**Proteasome assembly chaperone 2 (PSMG2), Homo sapiens (entries 1 to 300 of 600)**

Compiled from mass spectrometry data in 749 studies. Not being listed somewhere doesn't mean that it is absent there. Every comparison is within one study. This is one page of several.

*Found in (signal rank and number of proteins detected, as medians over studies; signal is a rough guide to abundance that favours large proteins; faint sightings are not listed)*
* anterior lens capsule — rank 160 of 5500 (1 study)
* perirhinal cortex — rank 300 of 4900 (1 study)
* lymphoma cell lines — rank 1100 of 9100 (1 study)
* SK-MEL-2 cells — rank 1000 of 6600 (1 study)
* Merkel cell carcinoma xenograft tumor (Homo sapiens with Mus musculus) — rank 1300 of 11000 (1 study)
* DAOY cells — rank 1000 of 5900 (2 studies, 750 to 1300)
* A431 cells — rank 1100 of 6200 (4 studies, 460 to 2300)
* LPS141 cells — rank 1200 of 6600 (1 study)
* BLM cells — rank 1300 of 7700 (1 study)
* KM12SM cells — rank 1200 of 6700 (1 study)
* infected red blood cells (Plasmodium falciparum with Homo sapiens) — rank 680 of 1900 (1 study)
* EGI-1 cells — rank 1200 of 5800 (1 study)
* testis — rank 1200 of 5700 (1 study)
* hematopoietic stem cells — rank 930 of 3500 (1 study)
* H460 cells — rank 1300 of 6500 (1 study)
* vertebra bone marrow — rank 1200 of 5400 (1 study)
* mesangial cells — rank 1300 of 6800 (1 study)
* SNU-C5 cells (Homo sapiens with Escherichia coli) — rank 1600 of 9100 (1 study)
* U1 cells (Homo sapiens with Human immunodeficiency virus 1) — rank 1400 of 6400 (1 study)
* SNU-C5 cells — rank 1500 of 8000 (1 study)
* K562 cells — rank 1300 of 6000 (22 studies, middle half 1100 to 1700)
* KM12C cells — rank 1400 of 6800 (1 study)
* telencephalic organoids — rank 1300 of 5900 (1 study)
* H4 neuroglioma cells — rank 1000 of 3500 (1 study)
* U251 cells — rank 1500 of 6600 (2 studies, 680 to 2200)
* AC16 cells — rank 1400 of 6500 (2 studies, 1100 to 1800)
* SW620 cells — rank 1500 of 6500 (5 studies, 750 to 2000)
* SK-MEL-147 cells — rank 1600 of 8000 (1 study)
* iPSC-derived midbrain progenitor cells — rank 1500 of 6700 (1 study)
* GAMG cells — rank 1600 of 7000 (2 studies, 1200 to 2000)
* HT-29 cells — rank 1700 of 7500 (5 studies, 1400 to 4700)
* Jurkat cells — rank 1500 of 6200 (17 studies, middle half 1200 to 1800)
* LS174T cells — rank 1300 of 4700 (2 studies, 1300 to 1400)
* LN-229 cells — rank 1100 of 2900 (1 study)
* SNU-387 cells — rank 1600 of 6300 (2 studies, 1200 to 1900)
* MDA-MB-468 cells — rank 1500 of 5600 (5 studies, 1300 to 1700)
* pelvis bone marrow — rank 1500 of 5500 (1 study)
* skull bone marrow — rank 1300 of 4300 (1 study)
* AML cells — rank 1500 of 5700 (2 studies, 760 to 2300)
* U937 cells — rank 1500 of 5800 (5 studies, 760 to 2600)
* HEK293 Flp-In cells — rank 1800 of 8400 (1 study)
* HCT-15 cells — rank 1500 of 5400 (1 study)
* jejunal enteroids — rank 1700 of 6700 (1 study)
* IMR-90 cells — rank 1800 of 7500 (1 study)
* HL-60 cells — rank 1400 of 4600 (6 studies, 1000 to 2500)
* PSN1 cells — rank 1900 of 8900 (1 study)
* OCI-Ly1 cells — rank 1800 of 7900 (1 study)
* OV81.2 cells — rank 1800 of 7200 (1 study)
* PC-3 cells — rank 1700 of 6400 (9 studies, middle half 1600 to 2100)
* bone marrow reticulocytes — rank 870 of 1700 (1 study)
* T47D cells — rank 1600 of 5600 (5 studies, 860 to 2800)
* VL-17A cells — rank 1600 of 6100 (1 study)
* red blood cells — rank 640 of 930 (1 study)
* HAP1 cells — rank 1800 of 7100 (11 studies, middle half 1600 to 2100)
* SKOV3-IP1 cells — rank 1700 of 6300 (1 study)
* H1299 cells — rank 1800 of 7500 (2 studies, 1800 to 1900)
* SW480 cells — rank 1700 of 6500 (9 studies, middle half 1300 to 2300)
* imBMEP-A cells — rank 1300 of 3500 (1 study)
* MDA-MB-231-LM2 cells — rank 1600 of 5600 (1 study)
* U-87 MG cells — rank 1900 of 7400 (3 studies, 880 to 3000)
* induced pluripotent stem cells — rank 1900 of 7700 (14 studies, middle half 1400 to 2700)
* Huh7 xenograft tumor (Homo sapiens with Mus musculus) — rank 1400 of 4400 (1 study)
* Flp-In 293 cells — rank 1900 of 7700 (1 study)
* B-ALL cells — rank 960 of 1800 (1 study)
* neural stem cells — rank 2100 of 8400 (2 studies, 2000 to 2100)
* DLD-1 cells — rank 1500 of 4600 (7 studies, 1300 to 2600)
* NCI-H2030 cells — rank 1700 of 5600 (2 studies, 1300 to 2100)
* RPMI-8226 cells — rank 1800 of 6200 (2 studies, 1200 to 2300)
* leukemic stem/progenitor cells — rank 2000 of 7800 (1 study)
* HT-1080 cells — rank 1600 of 5000 (5 studies, 840 to 3500)
* MIA PaCa-2 cells — rank 1800 of 6100 (9 studies, middle half 1500 to 2000)
* SaOS-2 cells — rank 1900 of 7000 (1 study)
* cultured cancer cells — rank 2100 of 8300 (1 study)
* THP-1 cells (Homo sapiens with Semliki Forest virus) — rank 1600 of 4900 (1 study)
* iPS cells — rank 2000 of 7100 (2 studies, 1900 to 2000)
* MO3.13 cells — rank 1300 of 3200 (1 study)
* T24 cells — rank 1800 of 5700 (3 studies, 1500 to 2200)
* A375R cells — rank 1800 of 5600 (1 study)
* MCF7 and T47D cells — rank 2000 of 7400 (1 study)
* triple-negative breast cancer cells — rank 1100 of 2300 (1 study)
* HMy2.C1R cells — rank 2100 of 7700 (1 study)
* MOLM-13 cells — rank 1800 of 5800 (3 studies, 1200 to 3400)
* HEK293T cells (Homo sapiens with Severe acute respiratory syndrome coronavirus 2) — rank 1700 of 5200 (1 study)
* cervical squamous cell carcinoma cells — rank 1900 of 6300 (1 study)
* OECM-1 cells — rank 2000 of 6700 (1 study)
* skin fibroblasts — rank 1800 of 5700 (3 studies, 460 to 2600)
* CCRF-CEM cells — rank 1400 of 3600 (1 study)
* C1R cells — rank 1100 of 2200 (1 study)
* SK-N-BE(2)-C cells — rank 1700 of 4700 (1 study)
* NCI-H1975 cells — rank 2200 of 7900 (1 study)
* JJN-3 cells — rank 2200 of 8400 (1 study)
* LX-2 cells — rank 2100 of 7300 (2 studies, 1500 to 2600)
* BT-474 cells — rank 1900 of 5800 (4 studies, 880 to 2300)
* SUM159PT cells — rank 1800 of 5600 (5 studies, 670 to 2100)
* MOLT-4 cells — rank 1800 of 5600 (2 studies, 1700 to 2000)
* A673 cells — rank 1900 of 5900 (2 studies, 1500 to 2300)
* THP-1 cells — rank 1900 of 6100 (10 studies, middle half 1800 to 2500)
* mobilized peripheral blood CD34+ cells — rank 2300 of 8300 (1 study)
* OE33 cells — rank 1800 of 5500 (1 study)
* Mast97 cells — rank 2300 of 8700 (1 study)
* GSC456 glioblastoma stem cells — rank 2100 of 7000 (1 study)
* A549 cells (Homo sapiens with Simian adenovirus Y25 with Severe acute respiratory syndrome coronavirus 2) — rank 2000 of 6400 (1 study)
* iPSC-derived cardiomyocytes — rank 2300 of 8600 (2 studies, 1400 to 3200)
* AGS cells — rank 1800 of 5300 (3 studies, 1700 to 3000)
* UT-7 cells — rank 1900 of 5900 (1 study)
* A2780 cells — rank 2200 of 7300 (3 studies, 1900 to 2400)
* mammary epithelial and breast cancer cell lines — rank 1700 of 4300 (1 study)
* NCI-H292 cells — rank 2000 of 6000 (1 study)
* T2 cells — rank 1700 of 4700 (1 study)
* LOUCY cells — rank 1500 of 3600 (1 study)
* prostate tumor orthograft (Homo sapiens with Mus musculus) — rank 1400 of 3000 (1 study)
* RD cells — rank 2200 of 7700 (2 studies, 1600 to 2900)
* trophectoderm-like cells — rank 2400 of 8600 (1 study)
* NLF cells — rank 1500 of 3600 (1 study)
* SK-OV-3 cells — rank 1800 of 4800 (3 studies, 1700 to 1900)
* ChiPS4 cells — rank 1600 of 3900 (1 study)
* MFM223 and MDA-MB-231 cells — rank 2100 of 6900 (1 study)
* liver sinusoidal endothelial cells — rank 2100 of 6800 (1 study)
* tumor pericytes — rank 1900 of 5600 (1 study)
* SET-2 cells — rank 2000 of 5900 (1 study)
* brain microvascular endothelial cells — rank 1900 of 5100 (4 studies, 1800 to 3000)
* LNCaP cells — rank 2100 of 6300 (5 studies, 1800 to 2900)
* PEER cells — rank 1500 of 3400 (1 study)
* pluripotent stem cells — rank 2000 of 5600 (1 study)
* GP2d cells — rank 2100 of 6200 (1 study)
* NB1 cells — rank 2400 of 8300 (2 studies, 1300 to 3500)
* KARPAS-45 cells — rank 1500 of 3400 (1 study)
* MCF10A cells — rank 2300 of 7200 (5 studies, 1300 to 2900)
* KCNR cells — rank 2500 of 8700 (1 study)
* SK-BR-3 cells — rank 2000 of 5600 (1 study)
* Panc-1 cells — rank 2200 of 6600 (5 studies, 1900 to 3400)
* Huh1 cells — rank 2100 of 5900 (2 studies, 1700 to 2400)
* HPB-ALL cells — rank 1600 of 3200 (1 study)
* MNT-1 cells — rank 2100 of 5800 (2 studies)
* MCF-7 cells — rank 2200 of 6100 (22 studies, middle half 1600 to 2600)
* A431/CCKBR cells — rank 1600 of 3500 (1 study)
* Ramos cells — rank 1900 of 4500 (5 studies, 1100 to 2300)
* 22Rv1 cells — rank 2100 of 6000 (5 studies, 1700 to 3600)
* sperm — rank 1900 of 4500 (6 studies, 860 to 3200)
* ovarian clear cell carcinoma cells — rank 2200 of 6100 (1 study)
* MAST109 cells — rank 2600 of 8700 (1 study)
* KG-1 cells — rank 2200 of 6000 (1 study)
* HPNE cells — rank 2000 of 4900 (1 study)
* NBL-S cells — rank 1800 of 3900 (1 study)
* HEK293 cells — rank 2300 of 6400 (41 studies, middle half 1800 to 2900)
* OVCAR-3 cells — rank 2600 of 8700 (2 studies, 1400 to 3800)
* HaCaT cells — rank 2600 of 8400 (3 studies, 2100 to 2700)
* HMC3 cells — rank 2600 of 8200 (1 study)
* Mono-Mac-6 cells — rank 2200 of 6000 (1 study)
* LP-1 cells — rank 2600 of 8100 (1 study)
* MDA-MB-231 cells — rank 2100 of 5300 (26 studies, middle half 1800 to 2700)
* SW1990 cells — rank 2400 of 7000 (1 study)
* HCT116 cells — rank 2200 of 5800 (27 studies, middle half 1700 to 2600)
* PLB-985 cells — rank 2200 of 5900 (1 study)
* ALL-SIL cells — rank 1700 of 3300 (1 study)
* SCC13 cells — rank 1900 of 4400 (1 study)
* SUP-T1 cells — rank 1600 of 3100 (1 study)
* MV4-11 cells — rank 2300 of 6300 (6 studies, 1500 to 3500)
* TEX cells — rank 2400 of 6800 (1 study)
* H1792 cells — rank 1600 of 2900 (1 study)
* RT-112 cells — rank 1500 of 2600 (1 study)
* Caki-1 cells — rank 1500 of 2800 (2 studies, 1400 to 1600)
* T cells — rank 1900 of 4100 (4 studies, 1000 to 2600)
* aortic endothelial cells — rank 2700 of 8600 (1 study)
* JeKo-1 cells — rank 2200 of 5500 (1 study)
* embryonic stem cells — rank 2500 of 7200 (5 studies, 2000 to 3200)
* HepG2 cells — rank 2400 of 6700 (16 studies, middle half 2100 to 3000)
* UM-UC-3 cells — rank 2100 of 5200 (1 study)
* umbilical vein endothelial cells — rank 2300 of 5900 (3 studies, 2100 to 3200)
* MOLT-16 cells — rank 1700 of 3400 (1 study)
* HEK293T cells — rank 2300 of 6300 (30 studies, middle half 2100 to 3100)
* CD4+ CAR-T cells — rank 2100 of 5100 (1 study)
* podocytes — rank 1600 of 2900 (1 study)
* CD8+ T cells — rank 1600 of 2900 (1 study)
* HEL92.1.7 cells — rank 2300 of 5800 (1 study)
* lung microvascular endothelial cells — rank 2000 of 4600 (1 study)
* colon organoids — rank 2200 of 5400 (2 studies)
* T-REx-293 cells — rank 2500 of 7100 (2 studies, 2300 to 2800)
* ECRF24 cells — rank 1700 of 3300 (1 study)
* LUHMES cells — rank 2100 of 4700 (2 studies, 1800 to 2400)
* LN-18 cells — rank 1400 of 2300 (1 study)
* SNU-423 cells — rank 2500 of 6600 (1 study)
* fibroblasts — rank 2600 of 7300 (3 studies, 2500 to 4000)
* P12-ICHIKAWA cells — rank 1800 of 3300 (1 study)
* 1321N1 cells — rank 3200 of 11000 (1 study)
* bone marrow mesenchymal stem cells — rank 2000 of 4400 (2 studies, 1100 to 3000)
* pancreatic stellate cells — rank 2000 of 4200 (1 study)
* DU145 cells — rank 2400 of 6200 (2 studies, 1600 to 3300)
* HSB-2 cells — rank 1800 of 3300 (1 study)
* osteosarcoma cells — rank 2600 of 7100 (1 study)
* SW1463 cells — rank 2900 of 8600 (1 study)
* OVCAR-8 cells — rank 2500 of 6300 (2 studies, 2200 to 2800)
* Huh-7 Lunet cells — rank 1600 of 2700 (1 study)
* NCI-H1568 cells — rank 2600 of 7200 (1 study)
* Caki-2 cells — rank 1800 of 3300 (1 study)
* brain endothelial cells — rank 2900 of 8500 (1 study)
* SQ20B cells — rank 1800 of 3200 (1 study)
* glioblastoma cells — rank 2700 of 7200 (3 studies, 2200 to 3600)
* NCI-H23 cells — rank 2400 of 6100 (2 studies, 2100 to 2800)
* A1847 cells — rank 2100 of 4400 (1 study)
* A375 cells — rank 2500 of 6200 (10 studies, middle half 1700 to 2900)
* hTERT RPE-1 cells — rank 2700 of 7100 (3 studies, 2100 to 4000)
* OE19 cells — rank 1800 of 3200 (1 study)
* activated CD4+ T cells — rank 1800 of 3400 (1 study)
* NIH:OVCAR-3 cells — rank 2200 of 4900 (1 study)
* breast tumor — rank 2300 of 5400 (2 studies, 1600 to 3100)
* cholangiocytes — rank 2800 of 7500 (1 study)
* Caco-2 cells — rank 2200 of 4900 (6 studies, 710 to 3500)
* MM.1S cells — rank 2400 of 5900 (7 studies, 1800 to 3700)
* RPE-1 cells — rank 2200 of 4600 (1 study)
* RERF-LC-KJ cells — rank 1800 of 3300 (1 study)
* limbal epithelial stem cells — rank 2100 of 4100 (1 study)
* blood — rank 1900 of 3400 (1 study)
* skeletal muscle fibers — rank 1800 of 3200 (1 study)
* ES-2 cells — rank 2200 of 4800 (1 study)
* placenta barrier model — rank 2700 of 7000 (1 study)
* Ishikawa cells — rank 2400 of 5400 (2 studies, 2100 to 2600)
* vertebra — rank 2500 of 5700 (1 study)
* HPAF-II cells — rank 1900 of 3400 (2 studies, 1100 to 2700)
* lymphoblastoid cells — rank 2000 of 3600 (2 studies, 1800 to 2100)
* MEG-01 cells — rank 2800 of 7300 (2 studies, 2300 to 3300)
* SIG-M5 cells — rank 2500 of 5800 (1 study)
* NB4 cells — rank 2500 of 6000 (1 study)
* keratinocytes — rank 2100 of 4100 (4 studies, 1700 to 2200)
* BJ-5ta cells — rank 2600 of 6400 (1 study)
* 2-cell embryo — rank 2600 of 6100 (1 study)
* U2OS cells — rank 2700 of 6600 (13 studies, middle half 2000 to 3400)
* endothelial colony forming cells — rank 3000 of 8300 (1 study)
* melanoma — rank 2900 of 7400 (2 studies, 1500 to 4200)
* kidney — rank 2500 of 5400 (2 studies, 2200 to 2800)
* NALM-6 cells — rank 3000 of 8100 (1 study)
* SK-HEP-1 cells — rank 2000 of 3600 (1 study)
* RS4;11 cells — rank 2600 of 5800 (1 study)
* bone marrow stromal stem cells — rank 2100 of 3700 (1 study)
* lung endothelial cells — rank 3100 of 8500 (1 study)
* ACHN cells — rank 2000 of 3400 (1 study)
* QBI-293 cells — rank 2800 of 7000 (1 study)
* neuroepithelial stem cells — rank 1900 of 3200 (1 study)
* iPSC-derived cardiomyocyte differentiation culture — rank 2300 of 4400 (1 study)
* MelJuSo cells — rank 2800 of 6700 (1 study)
* dermal microvascular endothelial cells — rank 2800 of 6700 (2 studies, 1600 to 4000)
* pelvis — rank 2500 of 5400 (1 study)
* iPSC-derived neuronal cells — rank 3000 of 7600 (1 study)
* SCC61 cells — rank 2000 of 3300 (1 study)
* colon — rank 2300 of 4400 (3 studies, 2000 to 4400)
* kidney endothelial cells — rank 3200 of 8500 (1 study)
* EA.hy926 cells — rank 3100 of 7900 (2 studies, 2900 to 3200)
* THP-1 macrophages — rank 2600 of 5500 (6 studies, 2300 to 3300)
* HCC1937 cells — rank 2200 of 4100 (1 study)
* LS180 cells — rank 3600 of 11000 (1 study)
* differentiated neurons — rank 2000 of 3200 (1 study)
* A549 cells — rank 3000 of 7300 (18 studies, middle half 2700 to 3300)
* JHOC-5 cells — rank 2900 of 6900 (2 studies, 2800 to 3000)
* lentoid bodies — rank 3300 of 8700 (1 study)
* SK-N-BE(2) cells — rank 2900 of 6800 (2 studies, 2400 to 3400)
* skull — rank 2300 of 4200 (2 studies, 1900 to 2600)
* Hs 766T cells — rank 1800 of 2700 (1 study)
* SW48 cells — rank 2000 of 3400 (1 study)
* AsPC-1 cells — rank 2600 of 5300 (2 studies, 1900 to 3200)
* SK-MEL-28 cells — rank 3700 of 11000 (1 study)
* iPSC-derived microglia — rank 2900 of 6700 (2 studies, 2400 to 3400)
* A549-hACE2 cells — rank 2900 of 6700 (1 study)
* 143B cells — rank 2400 of 4500 (1 study)
* iPSC-derived macrophages — rank 3000 of 7200 (2 studies, 2800 to 3300)
* low-grade serous ovarian cancer cells — rank 2100 of 3400 (1 study)
* Flp-In T-REx 293 cells — rank 3200 of 8300 (1 study)
* choroid plexus organoids — rank 2800 of 6300 (1 study)
* RKO cells — rank 2600 of 5200 (9 studies, middle half 1500 to 2700)
* OCI-AML5 cells — rank 2700 of 5900 (1 study)
* A549-hACE2 cells (Homo sapiens with Severe acute respiratory syndrome coronavirus 2) — rank 2900 of 6700 (1 study)
* giant cell tumor of bone cells — rank 3000 of 7000 (1 study)
* Hs 578T cells — rank 2700 of 5600 (2 studies, 1800 to 3600)
* microglia — rank 3000 of 7200 (1 study)
* gingival fibroblasts (Homo sapiens with Human alphaherpesvirus 1) — rank 2600 of 5200 (1 study)
* Kasumi-1 cells — rank 2400 of 4500 (3 studies, 1200 to 2400)
* bladder cancer cell lines — rank 2500 of 4900 (1 study)
* BE(2)-C cells — rank 3100 of 7400 (1 study)
* Calu-3 cells (Homo sapiens with Severe acute respiratory syndrome coronavirus 2) — rank 3100 of 7400 (4 studies, 1500 to 3900)
* RPTEC/TERT1 cells — rank 2300 of 4000 (1 study)
* PNT1A cells — rank 2600 of 5300 (1 study)
* WaGa cells (Homo sapiens with Merkel cell polyomavirus) — rank 2300 of 4200 (1 study)
* coronary artery endothelial cells — rank 2500 of 4800 (1 study)
* BT-549 cells — rank 2800 of 5900 (4 studies, 1200 to 4300)
* HMEC-1 cells — rank 2100 of 3300 (1 study)
* MDA-MB-415 cells — rank 2300 of 4000 (1 study)
* CD34+ bone marrow cells — rank 2300 of 4100 (1 study)
* OVSAHO cells — rank 2600 of 5000 (1 study)
* cardiac endothelial cells — rank 3400 of 8400 (1 study)
* HaCaT cells (Homo sapiens with Human alphaherpesvirus 1) — rank 2800 of 5800 (1 study)
* WM239A cells — rank 3100 of 7200 (1 study)
* colorectal tumor — rank 3300 of 8000 (2 studies, 2800 to 3800)
* osteoblasts — rank 3100 of 7100 (1 study)
* CD8+ CAR-T cells — rank 2900 of 6400 (1 study)
* fibroblasts (Homo sapiens with human cytomegalovirus) — rank 3000 of 6600 (1 study)
* liver endothelial cells — rank 3400 of 8400 (1 study)
* SH-SY5Y cells — rank 3200 of 7500 (11 studies, middle half 2400 to 3900)
* HFFF-TERT fibroblasts (Homo sapiens with Human betaherpesvirus 5) — rank 3300 of 7800 (1 study)
* cancer-associated fibroblasts — rank 3000 of 6700 (2 studies, 2900 to 3100)
* Caco-2 cells (Homo sapiens with Severe acute respiratory syndrome coronavirus 2) — rank 2600 of 5100 (4 studies, 2100 to 3300)
* cancer cell lines — rank 3100 of 6900 (2 studies, 2100 to 4100)